Saccharomyces cerevisiae SNT2, E3 ubiquitin-protein ligase SNT2

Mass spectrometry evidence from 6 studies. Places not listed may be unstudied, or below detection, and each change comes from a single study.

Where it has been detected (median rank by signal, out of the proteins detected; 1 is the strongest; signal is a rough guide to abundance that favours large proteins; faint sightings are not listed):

  cultured cells: no. 2200 of 4000 (2 studies, 1900 to 2600)

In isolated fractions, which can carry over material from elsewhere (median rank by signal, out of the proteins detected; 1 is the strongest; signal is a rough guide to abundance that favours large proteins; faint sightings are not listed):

  cultured cells, chromatin: no. 700 of 4600 (1 study)

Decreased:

  Zeocin vs untreated, in wild-type cells — chromatin fraction of alpha-factor G1-arrested Saccharomyces cerevisiae cells — 1.8-fold (n=3)

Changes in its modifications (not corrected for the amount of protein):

  S641 phosphorylation (P53127): heat shock vs exponential growth, both untreated — Saccharomyces cerevisiae cells grown in SD medium — quantified only in exponential untreated (n=3)
  S641 phosphorylation (P53127): starvation vs exponential growth — Saccharomyces cerevisiae BY4741 cells — 3.4-fold higher (n=2)